== Homo sapiens SERPINA7 – Thyroxine-binding globulin ==

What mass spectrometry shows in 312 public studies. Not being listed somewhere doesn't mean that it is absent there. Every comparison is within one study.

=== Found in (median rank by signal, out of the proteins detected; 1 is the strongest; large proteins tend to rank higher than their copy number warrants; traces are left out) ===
  amniotic fluid [no. 84 of 1700 (2 studies, 69 to 98)]
  lymph node perfusate [no. 83 of 1500 (1 study)]
  IVF culture medium [no. 27 of 88 (1 study)]
  exhaled breath condensate [no. 54 of 270 (1 study)]
  exhaled breath condensate (Homo sapiens with Mycobacterium tuberculosis) [no. 54 of 240 (1 study)]
  surgical drain fluid [no. 150 of 1700 (1 study)]
  cord blood plasma [no. 55 of 150 (1 study)]
  aqueous humor [no. 120 of 740 (6 studies, 85 to 230)]
  mitral valve [no. 260 of 3000 (1 study)]
  follicular fluid [no. 120 of 590 (2 studies, 100 to 140)]
  drain fluid [no. 200 of 1500 (1 study)]
  urine [no. 160 of 900 (13 studies, middle half 120 to 200)]
  mural thrombus [no. 230 of 1700 (1 study)]
  blood serum [no. 120 of 320 (33 studies, middle half 110 to 140)]
  vitreous humor [no. 170 of 640 (3 studies, 99 to 200)]
  synovial fluid [no. 120 of 310 (3 studies, 93 to 160)]
  cerebrospinal fluid [no. 190 of 750 (27 studies, middle half 150 to 230)]
  wound fluid [no. 200 of 750 (1 study)]
  blood plasma [no. 130 of 330 (69 studies, middle half 120 to 150)]
  outer annulus fibrosus [no. 300 of 1500 (1 study)]
  uterine fluid [no. 400 of 2400 (1 study)]
  blood plasma (Homo sapiens with Severe acute respiratory syndrome coronavirus 2) [no. 150 of 290 (1 study)]
  bronchoalveolar lavage fluid [no. 330 of 1400 (4 studies, 190 to 520)]
  seroma fluid [no. 140 of 210 (1 study)]
  blood [no. 270 of 760 (2 studies, 150 to 400)]
  aortic valve [no. 650 of 3800 (1 study)]
  synovial membrane [no. 910 of 7000 (1 study)]
  gingival crevicular fluid (Homo sapiens with microbial community) [no. 570 of 2500 (1 study)]
  nasal secretions [no. 450 of 1400 (1 study)]
  breast [no. 1000 of 5900 (3 studies, 930 to 3500)]
  bile [no. 620 of 2000 (2 studies, 400 to 840)]
  sonicate fluid [no. 600 of 1900 (2 studies, 340 to 860)]
  carotid atherosclerotic plaque [no. 970 of 4400 (1 study)]
  dermal interstitial fluid [no. 530 of 1300 (1 study)]
  subcutaneous adipose tissue [no. 930 of 3600 (2 studies, 920 to 940)]
  tear fluid [no. 880 of 3100 (4 studies, 440 to 1400)]
  sputum [no. 650 of 1500 (2 studies, 250 to 1000)]
  dental pulp [no. 500 of 870 (1 study)]
  bronchoalveolar lavage fluid (Homo sapiens with Severe acute respiratory syndrome coronavirus 2) [no. 460 of 720 (1 study)]
  intervertebral disc [no. 640 of 1400 (1 study)]
  skull [no. 1000 of 3300 (1 study)]
  visceral adipose tissue [no. 740 of 1600 (1 study)]
  anus [no. 960 of 2600 (1 study)]
  gingival crevicular fluid [no. 580 of 880 (1 study)]
  ovary [no. 1200 of 3600 (2 studies, 580 to 1900)]
  ocular surface [no. 840 of 1600 (1 study)]
  left atrium [no. 1600 of 5300 (1 study)]
  head and neck squamous cell carcinoma tumor [no. 2200 of 9200 (1 study)]
  placenta [no. 1100 of 2000 (2 studies, 1000 to 1100)]
  infrarenal aorta [no. 1200 of 2300 (1 study)]
  nasal mucosa [no. 1500 of 4000 (1 study)]
  pleura [no. 1800 of 5500 (1 study)]
  intervertebral disc (Homo sapiens with Mycobacterium tuberculosis) [no. 930 of 1400 (1 study)]
  epithelium overlying fibroblastic foci [no. 1300 of 2500 (1 study)]
  lung [no. 1900 of 5300 (4 studies, 970 to 3300)]
  olfactory mucosa [no. 1500 of 3300 (1 study)]
  carotid artery [no. 1300 of 2200 (1 study)]
  urinary bladder [no. 1800 of 4600 (1 study)]
  thyroid [no. 1300 of 2200 (1 study)]
  liver metastasis [no. 2300 of 7000 (1 study)]
  right atrium [no. 2100 of 5200 (2 studies, 1800 to 2400)]
  heart left ventricle [no. 2200 of 5500 (3 studies, 2000 to 3200)]
  ovarian tumor [no. 2700 of 7700 (2 studies, 2600 to 2700)]
  colon [no. 2200 of 4600 (4 studies, 910 to 3000)]
  femoral artery [no. 1900 of 3600 (1 study)]
  left ventricle myocardium [no. 1700 of 2700 (1 study)]
  paraganglioma [no. 1900 of 3500 (1 study)]
  right ventricle myocardium [no. 1700 of 2600 (1 study)]
  myocardium [no. 2700 of 6000 (1 study)]
  skin [no. 2100 of 3400 (7 studies, 670 to 2700)]
  skeletal muscle [no. 2400 of 4400 (2 studies, 2300 to 2600)]
  thoracic aorta [no. 3100 of 6800 (1 study)]
  left ventricle [no. 3000 of 6200 (3 studies, 2200 to 3700)]
  thyroid gland [no. 2400 of 4000 (1 study)]
  metastatic pancreatic ductal adenocarcinoma tumor [no. 3300 of 7000 (1 study)]
  pancreatic tumor [no. 3600 of 8200 (2 studies, 2300 to 4800)]
  soleus muscle [no. 2400 of 3600 (1 study)]
  kidney [no. 2300 of 3300 (2 studies, 1500 to 3100)]
  lung tumor [no. 3000 of 5700 (2 studies, 2500 to 3500)]
  colorectal tumor [no. 4000 of 10000 (1 study)]
  liver [no. 3100 of 5200 (8 studies, middle half 2600 to 3300)]
  hepatocytes [no. 2900 of 4300 (2 studies, 2200 to 3600)]
  kidney tubulointerstitium [no. 4300 of 6800 (1 study)]
  medulloblastoma [no. 4800 of 7200 (1 study)]

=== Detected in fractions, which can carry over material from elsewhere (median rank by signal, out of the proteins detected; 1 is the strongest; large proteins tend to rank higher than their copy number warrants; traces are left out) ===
  amniotic fluid, depleted of abundant proteins (Homo sapiens with Human cytomegalovirus) [no. 54 of 960 (1 study)]
  blood plasma, perchloric acid-soluble fraction [no. 45 of 660 (1 study)]
  urine, extracellular vesicles [no. 100 of 1700 (5 studies, 55 to 200)]
  blood plasma, depleted of abundant proteins [no. 71 of 570 (34 studies, middle half 60 to 88)]
  blood plasma, depleted of abundant proteins (Homo sapiens with Salmonella enterica) [no. 59 of 350 (1 study)]
  blood, depleted of abundant proteins [no. 93 of 710 (1 study)]
  cerebrospinal fluid, depleted of abundant proteins [no. 100 of 750 (3 studies, 51 to 190)]
  blood serum, depleted of abundant proteins [no. 94 of 580 (13 studies, middle half 75 to 110)]
  vitreous humor, depleted of abundant proteins [no. 61 of 210 (1 study)]
  synovial fluid, depleted of abundant proteins [no. 79 of 350 (1 study)]
  kidney machine perfusate, depleted of abundant proteins [no. 110 of 600 (1 study)]
  ascites, depleted of abundant proteins [no. 100 of 420 (1 study)]
  bronchoalveolar lavage fluid, depleted of abundant proteins [no. 210 of 1200 (2 studies, 200 to 230)]
  HepG2 cells, culture medium [no. 240 of 1100 (1 study)]

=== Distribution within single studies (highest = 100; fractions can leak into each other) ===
  fractions of blood plasma: depleted of abundant proteins 100, whole 51, extracellular vesicles 48

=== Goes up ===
  23 h after inhaled allergen challenge vs baseline, in blood plasma of adults with allergic asthma: 1.5-fold (n=30)
  normotensive pregnancy vs non-pregnant, in cerebrospinal fluid of adult women: 2.9-fold (n=29)
  preeclamptic pregnancy vs non-pregnant, in cerebrospinal fluid of adult women: 3-fold (n=29)
  subarachnoid hemorrhage vs control, in cerebrospinal fluid from human patients: 1.9-fold (n=4)
  aneurysm tissue without thrombus vs control aorta, in infrarenal abdominal aorta tissue from human adults: 2.1-fold (n=5)
  hepatocellular carcinoma vs intrahepatic cholangiocarcinoma on normal liver, in fresh-frozen tumour tissue from patients with liver or bile duct cancers: 5.6-fold (n=6)
  hepatocellular carcinoma tumor vs matched adjacent non-tumor tissue, in liver tissue of hepatocellular carcinoma patients: 2.7-fold (n=8)
  reconditioning with whole blood vs decellularized, in tissue-engineered human veins: 4.3-fold (n=15)
  proliferative diabetic retinopathy vs idiopathic epiretinal membrane, in vitreous humor of patients undergoing vitrectomy, depleted of abundant proteins: 1.7-fold (n=4)

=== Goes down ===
  adrenocortical tumour vs normal adrenal tissue, in adrenal gland tissue from children: 1.7-fold (n=32)
  3 months postpartum vs third trimester of pregnancy, in serum from mothers in a mother-infant cohort: 2.5-fold (n=22)
  triple-negative breast tumor vs matched adjacent non-tumor tissue, in surgically resected breast tissue from patients with triple-negative breast cancer: 5.3-fold (n=9)
  primary colorectal carcinoma vs normal adjacent mucosa, in colon tissue of patients with metastatic colorectal cancer: 3.4-fold (n=4)
  colorectal cancer tumor vs adjacent normal tissue, in colon tissue from colorectal cancer patients: 2-fold (n=45)
  lung tumor vs normal tumor-adjacent tissue, in lung tissue of non-small cell lung cancer patients: 1.8-fold (n=25)

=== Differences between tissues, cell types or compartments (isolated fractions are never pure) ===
  EV-rich SEC fraction vs bulk protein SEC fraction, in Homo sapiens ascites: 29-fold lower (n=12)
  extracellular vesicles vs input CSF, in Homo sapiens cerebrospinal fluid: 4.8-fold lower (n=2, technical repeats)
  cerebrospinal fluid vs blood plasma, medulloblastoma patients, in Homo sapiens extracellular vesicles: 2.3-fold higher (n=3)